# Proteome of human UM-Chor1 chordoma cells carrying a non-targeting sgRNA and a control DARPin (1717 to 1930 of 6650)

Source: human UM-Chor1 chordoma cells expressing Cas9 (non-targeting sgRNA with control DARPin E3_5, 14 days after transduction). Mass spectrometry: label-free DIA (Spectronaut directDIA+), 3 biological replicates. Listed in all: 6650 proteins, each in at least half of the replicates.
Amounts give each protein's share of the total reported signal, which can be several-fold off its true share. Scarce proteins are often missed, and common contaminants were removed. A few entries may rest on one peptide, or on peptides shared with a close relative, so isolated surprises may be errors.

| rank | gene name | protein id | description | amount (ppm) |
| --- | --- | --- | --- | --- |
| 1717 | SERPINE2 | P07093 | Glia-derived nexin | 74 |
| 1718 | NT5C | Q8TCD5 | 5'(3')-deoxyribonucleotidase, cytosolic type | 74 |
| 1719 | XRN2 | Q9H0D6 | 5'-3' exoribonuclease 2 | 74 |
| 1720 | CFAP20 | Q9Y6A4 | Cilia- and flagella-associated protein 20 | 74 |
| 1721 | BZW2 | Q9Y6E2 | eIF5-mimic protein 1 | 73 |
| 1722 | TMEM256 | Q8N2U0 | Transmembrane protein 256 | 73 |
| 1723 | HIBCH | Q6NVY1 | 3-hydroxyisobutyryl-CoA hydrolase, mitochondrial | 73 |
| 1724 | PRPSAP1 | Q14558 | Phosphoribosyl pyrophosphate synthase-associated protein 1 | 73 |
| 1725 | CNOT1 | A5YKK6 | CCR4-NOT transcription complex subunit 1 | 73 |
| 1726 | SCAMP1 | O15126 | Secretory carrier-associated membrane protein 1 | 73 |
| 1727 | CUL2 | Q13617 | Cullin-2 | 73 |
| 1728 | IFIT3 | O14879 | Interferon-induced protein with tetratricopeptide repeats 3 | 73 |
| 1729 | GOSR2 | O14653 | Golgi SNAP receptor complex member 2 | 73 |
| 1730 | HSPA14 | Q0VDF9 | Heat shock 70 kDa protein 14 | 73 |
| 1731 | USP8 | P40818 | Ubiquitin carboxyl-terminal hydrolase 8 | 73 |
| 1732 | PAIP1 | Q9H074 | Polyadenylate-binding protein-interacting protein 1 | 73 |
| 1733 | MSI2 | Q96DH6 | RNA-binding protein Musashi homolog 2 | 73 |
| 1734 | HABP4 | Q5JVS0 | Intracellular hyaluronan-binding protein 4 | 73 |
| 1735 | MTCL2 | O94964 | Microtubule cross-linking factor 2 | 73 |
| 1736 | TCERG1 | O14776 | Transcription elongation regulator 1 | 73 |
| 1737 | FUNDC2 | Q9BWH2 | FUN14 domain-containing protein 2 | 73 |
| 1738 | DBT | P11182 | Lipoamide acyltransferase component of branched-chain alpha-keto acid dehydrogenase complex, mitochondrial | 73 |
| 1739 | SEC24B | O95487 | Protein transport protein Sec24B | 72 |
| 1740 | COPS6 | Q7L5N1 | COP9 signalosome complex subunit 6 | 72 |
| 1741 | CYC1 | P08574 | Cytochrome c1, heme protein, mitochondrial | 72 |
| 1742 | RRS1 | Q15050 | Ribosome biogenesis regulatory protein homolog | 72 |
| 1743 | APOOL | Q6UXV4 | MICOS complex subunit MIC27 | 72 |
| 1744 | ACTL6A | O96019 | Actin-like protein 6A | 72 |
| 1745 | MRPS34 | P82930 | Small ribosomal subunit protein mS34 | 72 |
| 1746 | PACS1 | Q6VY07 | Phosphofurin acidic cluster sorting protein 1 | 72 |
| 1747 | TMEM106B | Q9NUM4 | Transmembrane protein 106B | 72 |
| 1748 | GPX4 | P36969 | Phospholipid hydroperoxide glutathione peroxidase GPX4 | 72 |
| 1749 | MRPS2 | Q9Y399 | Small ribosomal subunit protein uS2m | 72 |
| 1750 | MRPL49 | Q13405 | Large ribosomal subunit protein mL49 | 72 |
| 1751 | NT5C2 | P49902 | Cytosolic purine 5'-nucleotidase | 72 |
| 1752 | RRP1B | Q14684 | Ribosomal RNA processing protein 1 homolog B | 72 |
| 1753 | SRA1 | Q9HD15 | Steroid receptor RNA activator 1 | 72 |
| 1754 | RPA2 | P15927 | Replication protein A 32 kDa subunit | 72 |
| 1755 | DNAJC13 | O75165 | DnaJ homolog subfamily C member 13 | 72 |
| 1756 | IDH3G | P51553 | Isocitrate dehydrogenase [NAD] subunit gamma, mitochondrial | 71 |
| 1757 | NOP56 | O00567 | Nucleolar protein 56 | 71 |
| 1758 | FAM98A | Q8NCA5 | Protein FAM98A | 71 |
| 1759 | NTMT1 | Q9BV86 | N-terminal Xaa-Pro-Lys N-methyltransferase 1 | 71 |
| 1760 | FMNL3 | Q8IVF7 | Formin-like protein 3 | 71 |
| 1761 | PLAA | Q9Y263 | Phospholipase A-2-activating protein | 71 |
| 1762 | TRIM3 | O75382 | Tripartite motif-containing protein 3 | 71 |
| 1763 | HIP1 | O00291 | Huntingtin-interacting protein 1 | 71 |
| 1764 | WASF2 | Q9Y6W5 | Actin-binding protein WASF2 | 71 |
| 1765 | GFM1 | Q96RP9 | Elongation factor G, mitochondrial | 71 |
| 1766 | MRPL47 | Q9HD33 | Large ribosomal subunit protein uL29m | 71 |
| 1767 | WASL | O00401 | Actin nucleation-promoting factor WASL | 71 |
| 1768 | RBM25 | P49756 | RNA-binding protein 25 | 71 |
| 1769 | MAP7D3 | Q8IWC1 | MAP7 domain-containing protein 3 | 71 |
| 1770 | ISOC2 | Q96AB3 | Isochorismatase domain-containing protein 2 | 71 |
| 1771 | SMAP1 | Q8IYB5 | Stromal membrane-associated protein 1 | 71 |
| 1772 | UCHL5 | Q9Y5K5 | Ubiquitin carboxyl-terminal hydrolase isozyme L5 | 71 |
| 1773 | DNAJC10 | Q8IXB1 | DnaJ homolog subfamily C member 10 | 71 |
| 1774 | NPM3 | O75607 | Nucleoplasmin-3 | 70 |
| 1775 | RABL6 | Q3YEC7 | Rab-like protein 6 | 70 |
| 1776 | GAA | P10253 | Lysosomal alpha-glucosidase | 70 |
| 1777 | RBBP4 | Q09028 | Histone-binding protein RBBP4 | 70 |
| 1778 | GPAA1 | O43292 | GPI-anchor transamidase component GPAA1 | 70 |
| 1779 | NCBP1 | Q09161 | Nuclear cap-binding protein subunit 1 | 70 |
| 1780 | DYNLL1 | P63167 | Dynein light chain 1, cytoplasmic | 70 |
| 1781 | RPP30 | P78346 | Ribonuclease P protein subunit p30 | 70 |
| 1782 | PDE12 | Q6L8Q7 | 2',5'-phosphodiesterase 12 | 70 |
| 1783 | DNAJC8 | O75937 | DnaJ homolog subfamily C member 8 | 70 |
| 1784 | PIGK | Q92643 | GPI-anchor transamidase | 70 |
| 1785 | LSM2 | Q9Y333 | U6 snRNA-associated Sm-like protein LSm2 | 70 |
| 1786 | SKIC8 | Q9GZS3 | Superkiller complex protein 8 | 70 |
| 1787 | SELENOI | Q9C0D9 | Ethanolaminephosphotransferase 1 | 70 |
| 1788 | KDELR3 | O43731 | ER lumen protein-retaining receptor 3 | 69 |
| 1789 | CMAS | Q8NFW8 | N-acylneuraminate cytidylyltransferase | 69 |
| 1790 | SDCBP | O00560 | Syntenin-1 | 69 |
| 1791 | ASAP2 | O43150 | Arf-GAP with SH3 domain, ANK repeat and PH domain-containing protein 2 | 69 |
| 1792 | MYO9B | Q13459 | Unconventional myosin-IXb | 69 |
| 1793 | ANXA8 | P13928 | Annexin A8 | 69 |
| 1794 | STX12 | Q86Y82 | Syntaxin-12 | 69 |
| 1795 | STAMBP | O95630 | STAM-binding protein | 69 |
| 1796 | FDFT1 | P37268 | Squalene synthase | 69 |
| 1797 | RPL26 | P61254 | Large ribosomal subunit protein uL24 | 69 |
| 1798 | EIF2B1 | Q14232 | Translation initiation factor eIF2B subunit alpha | 69 |
| 1799 | ACACA | Q13085 | Acetyl-CoA carboxylase 1 | 69 |
| 1800 | ALDH4A1 | P30038 | Delta-1-pyrroline-5-carboxylate dehydrogenase, mitochondrial | 69 |
| 1801 | NADK2 | Q4G0N4 | NAD kinase 2, mitochondrial | 69 |
| 1802 | BAG3 | O95817 | BAG family molecular chaperone regulator 3 | 69 |
| 1803 | FIS1 | Q9Y3D6 | Mitochondrial fission 1 protein | 69 |
| 1804 | CAPNS1 | P04632 | Calpain small subunit 1 | 69 |
| 1805 | DDX54 | Q8TDD1 | ATP-dependent RNA helicase DDX54 | 69 |
| 1806 | G3BP2 | Q9UN86 | Ras GTPase-activating protein-binding protein 2 | 69 |
| 1807 | PRKACA | P17612 | cAMP-dependent protein kinase catalytic subunit alpha | 69 |
| 1808 | TCAF2 | A6NFQ2 | TRPM8 channel-associated factor 2 | 68 |
| 1809 | POLR1E | Q9GZS1 | DNA-directed RNA polymerase I subunit RPA49 | 68 |
| 1810 | MPP1 | Q00013 | 55 kDa erythrocyte membrane protein | 68 |
| 1811 | AFAP1 | Q8N556 | Actin filament-associated protein 1 | 68 |
| 1812 | ZNF638 | Q14966 | Zinc finger protein 638 | 68 |
| 1813 | U2SURP | O15042 | U2 snRNP-associated SURP motif-containing protein | 68 |
| 1814 | OPA1 | O60313 | Dynamin-like GTPase OPA1, mitochondrial | 68 |
| 1815 | CHMP6 | Q96FZ7 | Charged multivesicular body protein 6 | 68 |
| 1816 | OSBPL3 | Q9H4L5 | Oxysterol-binding protein-related protein 3 | 68 |
| 1817 | FUBP3 | Q96I24 | Far upstream element-binding protein 3 | 68 |
| 1818 | AKAP17A | Q02040 | A-kinase anchor protein 17A | 68 |
| 1819 | BCCIP | Q9P287 | BRCA2 and CDKN1A-interacting protein | 68 |
| 1820 | CTNNBL1 | Q8WYA6 | Beta-catenin-like protein 1 | 68 |
| 1821 | TPCN2 | Q8NHX9 | Two pore channel protein 2 | 68 |
| 1822 | GTF2I | P78347 | General transcription factor II-I | 68 |
| 1823 | SLC35E1 | Q96K37 | Solute carrier family 35 member E1 | 68 |
| 1824 | CNIH4 | Q9P003 | Protein cornichon homolog 4 | 67 |
| 1825 | HEXA | P06865 | Beta-hexosaminidase subunit alpha | 67 |
| 1826 | ITGAV | P06756 | Integrin alpha-V | 67 |
| 1827 | PAK1IP1 | Q9NWT1 | p21-activated protein kinase-interacting protein 1 | 67 |
| 1828 | ADPRS | Q9NX46 | ADP-ribosylhydrolase ARH3 | 67 |
| 1829 | NUP43 | Q8NFH3 | Nucleoporin Nup43 | 67 |
| 1830 | NPC1 | O15118 | NPC intracellular cholesterol transporter 1 | 67 |
| 1831 | PRRC2A | P48634 | Protein PRRC2A | 67 |
| 1832 | LNPEP | Q9UIQ6 | Leucyl-cystinyl aminopeptidase | 67 |
| 1833 | LARP7 | Q4G0J3 | La-related protein 7 | 67 |
| 1834 | SNX1 | Q13596 | Sorting nexin-1 | 67 |
| 1835 | AIP | O00170 | AH receptor-interacting protein | 66 |
| 1836 | PDLIM5 | Q96HC4 | PDZ and LIM domain protein 5 | 66 |
| 1837 | CTBP1 | Q13363 | C-terminal-binding protein 1 | 66 |
| 1838 | NPTN | Q9Y639 | Neuroplastin | 66 |
| 1839 | ZNF622 | Q969S3 | Cytoplasmic 60S subunit biogenesis factor ZNF622 | 66 |
| 1840 | TOR1AIP1 | Q5JTV8 | Torsin-1A-interacting protein 1 | 66 |
| 1841 | DIABLO | Q9NR28 | Diablo IAP-binding mitochondrial protein | 66 |
| 1842 | GTPBP1 | O00178 | GTP-binding protein 1 | 66 |
| 1843 | SVIL | O95425 | Supervillin | 66 |
| 1844 | CPD | O75976 | Carboxypeptidase D | 66 |
| 1845 | COPG2 | Q9UBF2 | Coatomer subunit gamma-2 | 66 |
| 1846 | ZFR | Q96KR1 | Zinc finger RNA-binding protein | 66 |
| 1847 | COLGALT2 | Q8IYK4 | Procollagen galactosyltransferase 2 | 66 |
| 1848 | GCLC | P48506 | Glutamate--cysteine ligase catalytic subunit | 66 |
| 1849 | EIF3M | Q7L2H7 | Eukaryotic translation initiation factor 3 subunit M | 66 |
| 1850 | PML | P29590 | Protein PML | 66 |
| 1851 | TFG | Q92734 | Protein TFG | 65 |
| 1852 | LSM7 | Q9UK45 | U6 snRNA-associated Sm-like protein LSm7 | 65 |
| 1853 | RAP2C | Q9Y3L5 | Ras-related protein Rap-2c | 65 |
| 1854 | UQCRQ | O14949 | Cytochrome b-c1 complex subunit 8 | 65 |
| 1855 | ENOPH1 | Q9UHY7 | Enolase-phosphatase E1 | 65 |
| 1856 | LIN7C | Q9NUP9 | Protein lin-7 homolog C | 65 |
| 1857 | RPL22L1 | Q6P5R6 | Ribosomal protein eL22-like | 65 |
| 1858 | PEX11B | O96011 | Peroxisomal membrane protein 11B | 65 |
| 1859 | B4GALT7 | Q9UBV7 | Beta-1,4-galactosyltransferase 7 | 65 |
| 1860 | CSK | P41240 | Tyrosine-protein kinase CSK | 65 |
| 1861 | H3C1/H3-3A/H3-4/… | P68431 | Histone H3.1 | 65 |
| 1862 | CRAT | P43155 | Carnitine O-acetyltransferase | 65 |
| 1863 | PDLIM4 | P50479 | PDZ and LIM domain protein 4 | 65 |
| 1864 | SORBS3 | O60504 | Vinexin | 65 |
| 1865 | PLCG1 | P19174 | 1-phosphatidylinositol 4,5-bisphosphate phosphodiesterase gamma-1 | 65 |
| 1866 | LIG3 | P49916 | DNA ligase 3 | 65 |
| 1867 | TSPO | P30536 | Translocator protein | 65 |
| 1868 | UBLCP1 | Q8WVY7 | Ubiquitin-like domain-containing CTD phosphatase 1 | 65 |
| 1869 | PPA2 | Q9H2U2 | Inorganic pyrophosphatase 2, mitochondrial | 64 |
| 1870 | ARHGAP32 | A7KAX9 | Rho GTPase-activating protein 32 | 64 |
| 1871 | KRR1 | Q13601 | KRR1 small subunit processome component homolog | 64 |
| 1872 | FAM210A | Q96ND0 | Protein FAM210A | 64 |
| 1873 | ABHD11 | Q8NFV4 | sn-1-specific diacylglycerol lipase ABHD11 | 64 |
| 1874 | PVR | P15151 | Poliovirus receptor | 64 |
| 1875 | EXOSC2 | Q13868 | Exosome complex component RRP4 | 64 |
| 1876 | SLC9A6 | Q92581 | Sodium/hydrogen exchanger 6 | 64 |
| 1877 | LMF2 | Q9BU23 | Lipase maturation factor 2 | 64 |
| 1878 | POLR1C | O15160 | DNA-directed RNA polymerases I and III subunit RPAC1 | 64 |
| 1879 | SRI | P30626 | Sorcin | 64 |
| 1880 | NMD3 | Q96D46 | 60S ribosomal export protein NMD3 | 64 |
| 1881 | PRKCA | P17252 | Protein kinase C alpha type | 64 |
| 1882 | SLC12A9 | Q9BXP2 | Solute carrier family 12 member 9 | 64 |
| 1883 | JUP | P14923 | Junction plakoglobin | 64 |
| 1884 | MRPL45 | Q9BRJ2 | Large ribosomal subunit protein mL45 | 64 |
| 1885 | DIMT1 | Q9UNQ2 | Dimethyladenosine transferase | 64 |
| 1886 | HDAC2 | Q92769 | Histone deacetylase 2 | 64 |
| 1887 | TARS3 | A2RTX5 | Threonine--tRNA ligase 2, cytoplasmic | 64 |
| 1888 | TTLL12 | Q14166 | Tubulin--tyrosine ligase-like protein 12 | 64 |
| 1889 | POFUT2 | Q9Y2G5 | GDP-fucose protein O-fucosyltransferase 2 | 64 |
| 1890 | ODR4 | Q5SWX8 | Protein odr-4 homolog | 63 |
| 1891 | CTSZ | Q9UBR2 | Cathepsin Z | 63 |
| 1892 | PHPT1 | Q9NRX4 | 14 kDa phosphohistidine phosphatase | 63 |
| 1893 | UBA3 | Q8TBC4 | NEDD8-activating enzyme E1 catalytic subunit | 63 |
| 1894 | ATP6V1H | Q9UI12 | V-type proton ATPase subunit H | 63 |
| 1895 | SMYD5 | Q6GMV2 | Protein-lysine N-trimethyltransferase SMYD5 | 63 |
| 1896 | KPNA6 | O60684 | Importin subunit alpha-7 | 63 |
| 1897 | MRPL4 | Q9BYD3 | Large ribosomal subunit protein uL4m | 63 |
| 1898 | DSG3 | P32926 | Desmoglein-3 | 63 |
| 1899 | TMOD3 | Q9NYL9 | Tropomodulin-3 | 63 |
| 1900 | PCYT2 | Q99447 | Ethanolamine-phosphate cytidylyltransferase | 63 |
| 1901 | MAP2K2 | P36507 | Dual specificity mitogen-activated protein kinase kinase 2 | 63 |
| 1902 | ISYNA1 | Q9NPH2 | Inositol-3-phosphate synthase 1 | 63 |
| 1903 | SCARB1 | Q8WTV0 | Scavenger receptor class B member 1 | 63 |
| 1904 | TTC1 | Q99614 | Tetratricopeptide repeat protein 1 | 63 |
| 1905 | MRPL58 | Q14197 | Large ribosomal subunit protein mL62 | 63 |
| 1906 | POLR2E | P19388 | DNA-directed RNA polymerases I, II, and III subunit RPABC1 | 63 |
| 1907 | ERLEC1 | Q96DZ1 | Endoplasmic reticulum lectin 1 | 63 |
| 1908 | EXOSC5 | Q9NQT4 | Exosome complex component RRP46 | 63 |
| 1909 | UQCRFS1 | P47985 | Cytochrome b-c1 complex subunit Rieske, mitochondrial | 63 |
| 1910 | GALE | Q14376 | UDP-glucose 4-epimerase | 62 |
| 1911 | ACAA2 | P42765 | 3-ketoacyl-CoA thiolase, mitochondrial | 62 |
| 1912 | RPLP1 | P05386 | Large ribosomal subunit protein P1 | 62 |
| 1913 | AVL9 | Q8NBF6 | Late secretory pathway protein AVL9 homolog | 62 |
| 1914 | RBMS2 | Q15434 | RNA-binding motif, single-stranded-interacting protein 2 | 62 |
| 1915 | ACSL1 | P33121 | Long-chain-fatty-acid--CoA ligase 1 | 62 |
| 1916 | HS1BP3 | Q53T59 | HCLS1-binding protein 3 | 62 |
| 1917 | DDAH2 | O95865 | Putative hydrolase DDAH2 | 62 |
| 1918 | MAPRE3 | Q9UPY8 | Microtubule-associated protein RP/EB family member 3 | 62 |
| 1919 | ATP13A1 | Q9HD20 | Endoplasmic reticulum transmembrane helix translocase | 62 |
| 1920 | VPS4A | Q9UN37 | Vacuolar protein sorting-associated protein 4A | 62 |
| 1921 | IGF2BP2 | Q9Y6M1 | Insulin-like growth factor 2 mRNA-binding protein 2 | 62 |
| 1922 | FHIP2A | Q5W0V3 | FHF complex subunit HOOK interacting protein 2A | 62 |
| 1923 | OVCA2 | Q8WZ82 | Esterase OVCA2 | 62 |
| 1924 | NPC2 | P61916 | NPC intracellular cholesterol transporter 2 | 62 |
| 1925 | ZRANB2 | O95218 | Zinc finger Ran-binding domain-containing protein 2 | 62 |
| 1926 | NUDT16 | Q96DE0 | U8 snoRNA-decapping enzyme | 62 |
| 1927 | DAGLB | Q8NCG7 | Diacylglycerol lipase-beta | 61 |
| 1928 | KCNAB2 | Q13303 | Voltage-gated potassium channel subunit beta-2 | 61 |
| 1929 | PLD3 | Q8IV08 | 5'-3' exonuclease PLD3 | 61 |
| 1930 | MBD2 | Q9UBB5 | Methyl-CpG-binding domain protein 2 | 61 |